**Cystatin-related protein 1 (Andpro) in Rattus norvegicus**

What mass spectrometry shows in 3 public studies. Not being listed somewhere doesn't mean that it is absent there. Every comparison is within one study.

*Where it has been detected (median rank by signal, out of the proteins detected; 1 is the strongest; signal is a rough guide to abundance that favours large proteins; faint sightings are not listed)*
  urine; rank 4 of 1900 (1 study)
  prostate; rank 9 of 3900 (1 study)

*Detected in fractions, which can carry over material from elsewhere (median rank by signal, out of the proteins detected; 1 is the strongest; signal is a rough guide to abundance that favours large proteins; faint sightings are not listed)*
  urine, extracellular vesicles; rank 95 of 410 (1 study)